CEL – Carboxyl ester lipase in Macaca mulatta

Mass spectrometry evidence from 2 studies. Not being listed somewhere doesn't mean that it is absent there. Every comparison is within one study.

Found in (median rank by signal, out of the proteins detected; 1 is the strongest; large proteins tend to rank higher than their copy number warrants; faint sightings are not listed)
- pancreas  no. 31 of 5300 (1 study)

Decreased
- gestation day 110 vs day 85 [albumin-depleted amniotic fluid from pregnant rhesus macaques]: 4× (n=7)
- gestation day 135 vs day 85 [albumin-depleted amniotic fluid from pregnant rhesus macaques]: 4.1× (n=7)